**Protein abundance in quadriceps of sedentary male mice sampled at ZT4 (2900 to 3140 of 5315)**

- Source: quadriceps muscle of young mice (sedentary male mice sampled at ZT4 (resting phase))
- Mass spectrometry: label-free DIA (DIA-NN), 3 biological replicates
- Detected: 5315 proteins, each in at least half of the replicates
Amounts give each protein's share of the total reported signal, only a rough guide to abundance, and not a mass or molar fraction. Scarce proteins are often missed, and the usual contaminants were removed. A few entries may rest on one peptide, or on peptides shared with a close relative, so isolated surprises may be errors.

2900. Fbxo22 – F-box only protein 22 [Q78JE5] [5.6 ppm]
2901. Tra2b – Transformer-2 protein homolog beta [P62996] [5.6 ppm]
2902. Ube2f – NEDD8-conjugating enzyme UBE2F [Q9CY34] [5.6 ppm]
2903. Cdc34 – Ubiquitin-conjugating enzyme E2 R1 [Q8CFI2] [5.6 ppm]
2904. Fscn1 – Fascin [Q61553] [5.6 ppm]
2905. Pigu – GPI-anchor transamidase component PIGU [Q8K358] [5.6 ppm]
2906. Acad11 – Acyl-CoA dehydrogenase family member 11 [Q80XL6] [5.6 ppm]
2907. Sh3bgrl – Adapter Sh3bgrl [Q9JJU8] [5.6 ppm]
2908. Arpc1b – Actin-related protein 2/3 complex subunit 1B [Q9WV32] [5.6 ppm]
2909. Psph – Phosphoserine phosphatase [Q99LS3] [5.6 ppm]
2910. G3bp2 – Ras GTPase-activating protein-binding protein 2 [P97379] [5.6 ppm]
2911. Pggt1b – Geranylgeranyl transferase type-1 subunit beta [Q8BUY9] [5.6 ppm]
2912. Ankrd28 – Serine/threonine-protein phosphatase 6 regulatory ankyrin repeat subunit A [Q505D1] [5.5 ppm]
2913. Nudt8 – Mitochondrial coenzyme A diphosphatase NUDT8 [Q9CR24] [5.5 ppm]
2914. Mark3 – MAP/microtubule affinity-regulating kinase 3 [Q03141] [5.5 ppm]
2915. Mapda – N6-Methyl-AMP deaminase [Q80SY6] [5.5 ppm]
2916. Nudt9 – ADP-ribose pyrophosphatase, mitochondrial [Q8BVU5] [5.5 ppm]
2917. Trip11 – Thyroid hormone receptor interactor 11 [B2RY51] [5.5 ppm]
2918. Seh1l – Nucleoporin SEH1 [Q8R2U0] [5.5 ppm]
2919. Obsl1 – Obscurin-like protein 1 [D3YYU8] [5.5 ppm]
2920. Yif1b – Protein YIF1B [Q9CX30] [5.5 ppm]
2921. Psmb7 – Proteasome subunit beta type-7 [P70195] [5.5 ppm]
2922. B3galnt2 – UDP-GalNAc:beta-1,3-N-acetylgalactosaminyltransferase 2 [Q8BG28] [5.5 ppm]
2923. Mrps35 – Small ribosomal subunit protein mS35 [Q8BJZ4] [5.5 ppm]
2924. Mpdu1 – Mannose-P-dolichol utilization defect 1 protein [Q9R0Q9] [5.5 ppm]
2925. Hnrnph3 – Heterogeneous nuclear ribonucleoprotein H3 [D3YWT1] [5.5 ppm]
2926. Cep68 – Centrosomal protein of 68 kDa [Q8C0D9] [5.5 ppm]
2927. Rhot2 – Mitochondrial Rho GTPase 2 [Q8JZN7] [5.5 ppm]
2928. Mrpl13 – Large ribosomal subunit protein uL13m [Q9D1P0] [5.5 ppm]
2929. U2af1 – Splicing factor U2AF 35 kDa subunit [Q9D883] [5.5 ppm]
2930. Epdr1 – Mammalian ependymin-related protein 1 [Q99M71] [5.5 ppm]
2931. Ppp4c – Serine/threonine-protein phosphatase 4 catalytic subunit [P97470] [5.5 ppm]
2932. Arhgap17 – Rho GTPase-activating protein 17 [Q3UIA2] [5.5 ppm]
2933. Tbx15 – T-box transcription factor TBX15 [O70306] [5.5 ppm]
2934. Ctnna1 – Catenin alpha-1 [P26231] [5.5 ppm]
2935. Skt – Sickle tail protein [A2AQ25] [5.5 ppm]
2936. Ecsit – Evolutionarily conserved signaling intermediate in Toll pathway, mitochondrial [A0A0R4J174] [5.5 ppm]
2937. Tha1 – L-threonine aldolase [Q6XPS7] [5.5 ppm]
2938. Icmt – Protein-S-isoprenylcysteine O-methyltransferase [Q3U4N2] [5.5 ppm]
2939. Cds2 – Phosphatidate cytidylyltransferase 2 [Q99L43] [5.5 ppm]
2940. Adss2 – Adenylosuccinate synthetase isozyme 2 [P46664] [5.4 ppm]
2941. Snx6 – Sorting nexin-6 [Q6P8X1] [5.4 ppm]
2942. Umps – Uridine 5'-monophosphate synthase [P13439] [5.4 ppm]
2943. Spcs3 – Signal peptidase complex subunit 3 [Q6ZWQ7] [5.4 ppm]
2944. Aig1 – Androgen-induced gene 1 protein [Q9D8B1] [5.4 ppm]
2945. Myadm – Myeloid-associated differentiation marker [O35682] [5.4 ppm]
2946. Atp6v0a1 – V-type proton ATPase 116 kDa subunit a 1 [Q9Z1G4] [5.4 ppm]
2947. Serhl – Serine hydrolase-like protein [Q9EPB5] [5.4 ppm]
2948. Abraxas2 – BRISC complex subunit Abraxas 2 [Q3TCJ1] [5.4 ppm]
2949. Nfib – Nuclear factor 1 B-type [P97863] [5.4 ppm]
2950. Ap1s2 – AP complex subunit sigma [Q3TIV9] [5.4 ppm]
2951. Nup160 – Nuclear pore complex protein Nup160 [Q9Z0W3] [5.4 ppm]
2952. Gapdhs – Glyceraldehyde-3-phosphate dehydrogenase, testis-specific [Q64467] [5.4 ppm]
2953. Asb16 – Ankyrin repeat and SOCS box protein 16 [Q8VHS5] [5.4 ppm]
2954. Mrpl17 – Large ribosomal subunit protein bL17m [Q9D8P4] [5.4 ppm]
2955. Igf2r – Cation-independent mannose-6-phosphate receptor [Q07113] [5.4 ppm]
2956. Pecr – Peroxisomal trans-2-enoyl-CoA reductase [Q99MZ7] [5.4 ppm]
2957. Lgmn – Legumain [O89017] [5.4 ppm]
2958. Abat – 4-aminobutyrate aminotransferase, mitochondrial [P61922] [5.4 ppm]
2959. Q8BNX5 – Uncharacterized protein [5.4 ppm]
2960. Elmod2 – ELMO domain-containing protein 2 [Q8BGF6] [5.3 ppm]
2961. Smap2 – Stromal membrane-associated protein 2 [Q7TN29] [5.3 ppm]
2962. Stard7 – StAR-related lipid transfer protein 7, mitochondrial [Q8R1R3] [5.3 ppm]
2963. Rwdd1 – RWD domain-containing protein 1 [Q9CQK7] [5.3 ppm]
2964. Rdh12 – Retinol dehydrogenase 12 [Q8BYK4] [5.3 ppm]
2965. Eif2b5 – Translation initiation factor eIF2B subunit epsilon [Q8CHW4] [5.3 ppm]
2966. Vwf – von Willebrand factor [Q8CIZ8] [5.3 ppm]
2967. Slc25a22 – Mitochondrial glutamate carrier 1 [Q9D6M3] [5.3 ppm]
2968. Mul1 – Mitochondrial ubiquitin ligase activator of NFKB 1 [Q8VCM5] [5.3 ppm]
2969. Nup88 – Nuclear pore complex protein Nup88 [Q8CEC0] [5.3 ppm]
2970. Mrpl27 – Large ribosomal subunit protein bL27m [Q99N92] [5.3 ppm]
2971. Uqcc3 – Ubiquinol-cytochrome-c reductase complex assembly factor 3 [Q8K2T4] [5.2 ppm]
2972. Stat3 – Signal transducer and activator of transcription 3 [P42227] [5.2 ppm]
2973. Uros – Uroporphyrinogen-III synthase [P51163] [5.2 ppm]
2974. Akap12 – A kinase (PRKA) anchor protein (Gravin) 12, isoform CRA_a [A0A668KLD3] [5.2 ppm]
2975. Acss2 – Propionate--CoA ligase [A2AQN4] [5.2 ppm]
2976. Lias – Lipoyl synthase, mitochondrial [Q99M04] [5.2 ppm]
2977. Mcts2 – Malignant T-cell-amplified sequence 2 [Q9CQ21] [5.2 ppm]
2978. Cradd – Death domain-containing protein CRADD [O88843] [5.2 ppm]
2979. Pxmp2 – Peroxisomal membrane protein 2 [Q5D073] [5.2 ppm]
2980. Psme3 – Proteasome activator complex subunit 3 [P61290] [5.2 ppm]
2981. Ppcs – Phosphopantothenate--cysteine ligase [Q8VDG5] [5.2 ppm]
2982. Ssb – Lupus La protein homolog [P32067] [5.2 ppm]
2983. Npc2 – NPC intracellular cholesterol transporter 2 [Q9Z0J0] [5.2 ppm]
2984. Ttr – Transthyretin [P07309] [5.2 ppm]
2985. Otud4 – OTU domain-containing protein 4 [B2RRE7] [5.2 ppm]
2986. Dnajc5 – DnaJ homolog subfamily C member 5 [P60904] [5.2 ppm]
2987. Yes1 – Tyrosine-protein kinase Yes [Q04736] [5.2 ppm]
2988. Sts – Steryl-sulfatase [P50427] [5.2 ppm]
2989. Eef1akmt1 – EEF1A lysine methyltransferase 1 [Q9CY45] [5.2 ppm]
2990. Dcps – m7GpppX diphosphatase [Q9DAR7] [5.2 ppm]
2991. Sult1a1 – Sulfotransferase 1A1 [P52840] [5.2 ppm]
2992. Septin9 – Septin-9 [Q80UG5] [5.2 ppm]
2993. Nt5e – 5'-nucleotidase [Q61503] [5.2 ppm]
2994. Rcn3 – Reticulocalbin-3 [A0A1B0GR19] [5.2 ppm]
2995. Prss23 – Serine protease 23 [Q9D6X6] [5.2 ppm]
2996. Cnpy3 – Protein canopy homolog 3 [Q9DAU1] [5.2 ppm]
2997. Ccdc127 – Coiled-coil domain-containing protein 127 [Q3TC33] [5.2 ppm]
2998. Ddo – D-aspartate oxidase [Q922Z0] [5.2 ppm]
2999. Mrpl14 – Large ribosomal subunit protein uL14m [Q9D1I6] [5.2 ppm]
3000. Ap3m1 – AP-3 complex subunit mu-1 [Q9JKC8] [5.1 ppm]
3001. Mrpl19 – Large ribosomal subunit protein bL19m [Q9D338] [5.1 ppm]
3002. Srp14 – Signal recognition particle 14 kDa protein [P16254] [5.1 ppm]
3003. Ptpn1 – Tyrosine-protein phosphatase non-receptor type 1 [P35821] [5.1 ppm]
3004. Aldh3a2 – Aldehyde dehydrogenase family 3 member A2 [P47740] [5.1 ppm]
3005. Mlst8 – Target of rapamycin complex subunit LST8 [Q9DCJ1] [5.1 ppm]
3006. Eps15 – Epidermal growth factor receptor substrate 15 [H3BK65] [5.1 ppm]
3007. Tcof1 – Treacle protein [O08784] [5.1 ppm]
3008. Hmbs – Porphobilinogen deaminase [P22907] [5.1 ppm]
3009. Sec31a – Protein transport protein Sec31A [Q3UPL0] [5.1 ppm]
3010. Rbm14 – RNA-binding protein 14 [Q8C2Q3] [5.1 ppm]
3011. Mrpl41 – Large ribosomal subunit protein mL41 [Q9CQN7] [5.1 ppm]
3012. Ndrg1 – Protein NDRG1 [Q62433] [5.1 ppm]
3013. Mrpl3 – Large ribosomal subunit protein uL3m [Q99N95] [5.1 ppm]
3014. Nfix – Nuclear factor 1 X-type [P70257] [5.1 ppm]
3015. Asb14 – Ankyrin repeat and SOCS box-containing 14 [A0A5F8MPW7] [5.1 ppm]
3016. Ltbp4 – Latent transforming growth factor beta binding protein 4 [D3Z598] [5.1 ppm]
3017. Lyrm1 – LYR motif-containing protein 1 [Q9CQB7] [5.1 ppm]
3018. Stradb – STE20-related kinase adapter protein beta [Q8K4T3] [5.1 ppm]
3019. Isg15 – Ubiquitin-like protein ISG15 [Q64339] [5.1 ppm]
3020. Dnpep – Aspartyl aminopeptidase [Q9Z2W0] [5.1 ppm]
3021. Haghl – Hydroxyacylglutathione hydrolase-like protein [Q9DB32] [5.1 ppm]
3022. Lclat1 – Lysocardiolipin acyltransferase 1 [Q3UN02] [5.1 ppm]
3023. Dph5 – Diphthine methyl ester synthase [Q9CWQ0] [5 ppm]
3024. Lamtor5 – Ragulator complex protein LAMTOR5 [Q9D1L9] [5 ppm]
3025. Golga2 – Golgin A2 [A0A6I8MX07] [5 ppm]
3026. Mrpl50 – Large ribosomal subunit protein mL50 [Q8VDT9] [5 ppm]
3027. Tm9sf2 – Transmembrane 9 superfamily member 2 [P58021] [5 ppm]
3028. Arhgef17 – Rho guanine nucleotide exchange factor 17 [Q80U35] [5 ppm]
3029. Tbcd – Tubulin-specific chaperone D [Q8BYA0] [5 ppm]
3030. Abca9 – ATP-binding cassette sub-family A member 9 [Q8K449] [5 ppm]
3031. Enpep – Glutamyl aminopeptidase [P16406] [5 ppm]
3032. Tnpo1 – Transportin-1 [Q8BFY9] [5 ppm]
3033. Mtrex – Exosome RNA helicase MTR4 [Q9CZU3] [5 ppm]
3034. Ttc19 – Tetratricopeptide repeat protein 19, mitochondrial [Q8CC21] [5 ppm]
3035. Rnf14 – E3 ubiquitin-protein ligase RNF14 [Q9JI90] [5 ppm]
3036. Eps15l1 – Epidermal growth factor receptor substrate 15-like 1 [Q60902] [5 ppm]
3037. Cyp4b1 – Cytochrome P450 4B1 [Q64462] [5 ppm]
3038. Gna13 – Guanine nucleotide-binding protein subunit alpha-13 [P27601] [5 ppm]
3039. Arhgap1 – Rho GTPase-activating protein 1 [Q8BQW4] [5 ppm]
3040. Ak6 – Adenylate kinase isoenzyme 6 [Q8VCP8] [5 ppm]
3041. Gnl1 – Guanine nucleotide-binding protein-like 1 [P36916] [5 ppm]
3042. Zer1 – Protein zer-1 homolog [Q80ZJ6] [5 ppm]
3043. Wdsub1 – WD repeat, SAM and U-box domain-containing protein 1 [Q9D0I6] [5 ppm]
3044. Il1rap – Interleukin-1 receptor accessory protein [E9Q6I2] [5 ppm]
3045. Ccdc25 – Coiled-coil domain-containing protein 25 [Q78PG9] [5 ppm]
3046. Atpaf2 – ATP synthase mitochondrial F1 complex assembly factor 2 [Q91YY4] [5 ppm]
3047. Acaca – Acetyl-CoA carboxylase 1 [Q5SWU9] [4.9 ppm]
3048. Ubl3 – Ubiquitin-like protein 3 [Q9Z2M6] [4.9 ppm]
3049. Nudt19 – Acyl-coenzyme A diphosphatase NUDT19 [P11930] [4.9 ppm]
3050. Ilf3 – Interleukin enhancer-binding factor 3 [Q9Z1X4] [4.9 ppm]
3051. Tnc – Tenascin [Q80YX1] [4.9 ppm]
3052. Cnep1r1 – Nuclear envelope phosphatase-regulatory subunit 1 [Q3UJ81] [4.9 ppm]
3053. Gpx7 – Glutathione peroxidase 7 [Q99LJ6] [4.9 ppm]
3054. Gfus – GDP-L-fucose synthase [P23591] [4.9 ppm]
3055. Cdc42ep4 – Cdc42 effector protein 4 [Q9JM96] [4.9 ppm]
3056. Slc30a9 – Proton-coupled zinc antiporter SLC30A9, mitochondrial [Q5IRJ6] [4.9 ppm]
3057. Acat2 – Acetyl-CoA acetyltransferase, cytosolic [Q8CAY6] [4.9 ppm]
3058. Actr10 – Actin-related protein 10 [Q9QZB7] [4.9 ppm]
3059. Ermp1 – Endoplasmic reticulum metallopeptidase 1 [Q3UVK0] [4.9 ppm]
3060. Xdh – Xanthine dehydrogenase/oxidase [Q00519] [4.9 ppm]
3061. Nrip2 – Nuclear receptor interacting protein 2 [A0A0N4SUN5] [4.9 ppm]
3062. Sik3 – Serine/threonine-protein kinase SIK3 [Q6P4S6] [4.9 ppm]
3063. Atg9a – Autophagy-related protein 9A [Q68FE2] [4.9 ppm]
3064. Ddx23 – Probable ATP-dependent RNA helicase DDX23 [D3Z0M9] [4.9 ppm]
3065. Znfx1 – NFX1-type zinc finger-containing protein 1 [Q8R151] [4.9 ppm]
3066. Cemip2 – Cell surface hyaluronidase [Q5FWI3] [4.9 ppm]
3067. Mrpl54 – Large ribosomal subunit protein mL54 [Q9CPW3] [4.9 ppm]
3068. Dis3 – Exosome complex exonuclease RRP44 [Q9CSH3] [4.9 ppm]
3069. Wdr26 – WD repeat-containing protein 26 [Q8C6G8] [4.9 ppm]
3070. Tead1 – TEA domain family member 1 [F6QIG2] [4.9 ppm]
3071. Mad2l1bp – MAD2L1-binding protein [Q9DCX1] [4.9 ppm]
3072. Art1 – GPI-linked NAD(P)(+)--arginine ADP-ribosyltransferase 1 [Q60935] [4.9 ppm]
3073. Celf1 – CUGBP Elav-like family member 1 [P28659] [4.9 ppm]
3074. Afdn – Afadin [Q9QZQ1] [4.8 ppm]
3075. Htatsf1 – 17S U2 SnRNP complex component HTATSF1 [Q8BGC0] [4.8 ppm]
3076. Ewsr1 – RNA-binding protein EWS [Q61545] [4.8 ppm]
3077. Abcb1a – ATP-dependent translocase ABCB1 [P21447] [4.8 ppm]
3078. Mrpl16 – Large ribosomal subunit protein uL16m [Q99N93] [4.8 ppm]
3079. IgG1 anti-TS1 VL – Kappa light chain variable region [Q5F2I0] [4.8 ppm]
3080. Cdh5 – Cadherin-5 [P55284] [4.8 ppm]
3081. C4b – Complement C4-B [P01029] [4.8 ppm]
3082. Dpagt1 – UDP-N-acetylglucosamine--dolichyl-phosphate N-acetylglucosaminephosphotransferase [P42867] [4.8 ppm]
3083. Gipc1 – PDZ domain-containing protein GIPC1 [Q9Z0G0] [4.8 ppm]
3084. Timm29 – Mitochondrial import inner membrane translocase subunit Tim29 [Q8BGX2] [4.8 ppm]
3085. Plcg1 – 1-phosphatidylinositol 4,5-bisphosphate phosphodiesterase gamma-1 [Q62077] [4.8 ppm]
3086. Trappc6b – Trafficking protein particle complex subunit 6B [Q9D289] [4.8 ppm]
3087. Ifi204 – Interferon-activable protein 204 [P0DOV2] [4.8 ppm]
3088. Smyd5 – Protein-lysine N-trimethyltransferase SMYD5 [Q3TYX3] [4.8 ppm]
3089. Mcl1 – Induced myeloid leukemia cell differentiation protein Mcl-1 homolog [P97287] [4.8 ppm]
3090. Borcs7 – BLOC-1-related complex subunit 7 [Q9CRC6] [4.8 ppm]
3091. Mrpl10 – Large ribosomal subunit protein uL10m [Q3TBW2] [4.8 ppm]
3092. Ccdc51 – Mitochondrial potassium channel [Q3URS9] [4.8 ppm]
3093. Rap2c – Ras-related protein Rap-2c [Q8BU31] [4.8 ppm]
3094. Uqcc6 – Ubiquinol-cytochrome c reductase complex assembly factor 6 [Q8BTC1] [4.8 ppm]
3095. Trnt1 – CCA tRNA nucleotidyltransferase 1, mitochondrial [Q8K1J6] [4.8 ppm]
3096. Ccny – Cyclin-Y [Q8BGU5] [4.8 ppm]
3097. Rilp – Rab-interacting lysosomal protein [Q5ND29] [4.8 ppm]
3098. Amy1 – Alpha-amylase 1 [P00687] [4.8 ppm]
3099. Atp6v1h – V-type proton ATPase subunit H [Q8BVE3] [4.8 ppm]
3100. Cnn1 – Calponin-1 [Q08091] [4.8 ppm]
3101. Lyrm7 – Complex III assembly factor LYRM7 [Q9DA03] [4.8 ppm]
3102. Deptor – DEP domain-containing mTOR-interacting protein [Q570Y9] [4.7 ppm]
3103. Vcpip1 – Deubiquitinating protein VCPIP1 [A0A0R4J0M9] [4.7 ppm]
3104. Dnajc8 – DnaJ homolog subfamily C member 8 [Q6NZB0] [4.7 ppm]
3105. Tbc1d15 – TBC1 domain family member 15 [Q9CXF4] [4.7 ppm]
3106. Nbas – Neuroblastoma amplified sequence [E9Q411] [4.7 ppm]
3107. Comp – Cartilage oligomeric matrix protein [Q9R0G6] [4.7 ppm]
3108. Hspa12a – Heat shock 70 kDa protein 12A [Q8K0U4] [4.7 ppm]
3109. BC023105 – cDNA sequence BC023105 [Q8R5A7] [4.7 ppm]
3110. Rab28 – Ras-related protein Rab-28 [A0A0J9YV85] [4.7 ppm]
3111. Gtf2i – General transcription factor II-I [Q3UHU8] [4.7 ppm]
3112. Hexb – Beta-hexosaminidase subunit beta [P20060] [4.7 ppm]
3113. Trim25 – E3 ubiquitin/ISG15 ligase TRIM25 [Q61510] [4.7 ppm]
3114. Mocs2 – Molybdopterin synthase catalytic subunit [Q9Z223] [4.7 ppm]
3115. Fars2 – Phenylalanine--tRNA ligase, mitochondrial [Q99M01] [4.7 ppm]
3116. Marcks – Myristoylated alanine-rich C-kinase substrate [P26645] [4.7 ppm]
3117. Mrps17 – Small ribosomal subunit protein uS17m [Q9CQE3] [4.7 ppm]
3118. Dtymk – Thymidylate kinase [P97930] [4.7 ppm]
3119. Bub3 – Mitotic checkpoint protein BUB3 [Q9WVA3] [4.7 ppm]
3120. Ggps1 – Geranylgeranyl pyrophosphate synthase [Q9WTN0] [4.7 ppm]
3121. Jpt1 – Jupiter microtubule associated homolog 1 [P97825] [4.7 ppm]
3122. Tmem177 – Transmembrane protein 177 [Q8BPE4] [4.7 ppm]
3123. Mrpl46 – Large ribosomal subunit protein mL46 [Q9EQI8] [4.7 ppm]
3124. Itih4 – Inter alpha-trypsin inhibitor, heavy chain 4 [A6X935] [4.6 ppm]
3125. Nfatc1 – Nuclear factor of activated T cells, cytoplasmic, calcineurin dependent 1 [B5B2N2] [4.6 ppm]
3126. Lgals3 – Galectin-3 [P16110] [4.6 ppm]
3127. Inpp5a – Inositol polyphosphate-5-phosphatase A [Q7TNC9] [4.6 ppm]
3128. Pex19 – Peroxisomal biogenesis factor 19 [Q8VCI5] [4.6 ppm]
3129. Cyfip1 – Cytoplasmic FMR1-interacting protein 1 [Q7TMB8] [4.6 ppm]
3130. Folr2 – Folate receptor beta [Q05685] [4.6 ppm]
3131. Ccdc124 – Coiled-coil domain-containing protein 124 [Q9D8X2] [4.6 ppm]
3132. Aaas – Aladin [P58742] [4.6 ppm]
3133. Gba1 – Lysosomal acid glucosylceramidase [P17439] [4.6 ppm]
3134. Dnaja1 – DnaJ homolog subfamily A member 1 [P63037] [4.6 ppm]
3135. Plgrkt – Plasminogen receptor (KT) [Q9D3P8] [4.6 ppm]
3136. Klhl22 – Kelch-like protein 22 [Q99JN2] [4.6 ppm]
3137. Sf3b1 – Splicing factor 3B subunit 1 [Q99NB9] [4.6 ppm]
3138. Slc25a51 – Mitochondrial nicotinamide adenine dinucleotide transporter SLC25A51 [Q5HZI9] [4.6 ppm]
3139. Fkbp2 – Peptidyl-prolyl cis-trans isomerase FKBP2 [P45878] [4.6 ppm]
3140. Cnn3 – Calponin-3 [Q9DAW9] [4.6 ppm]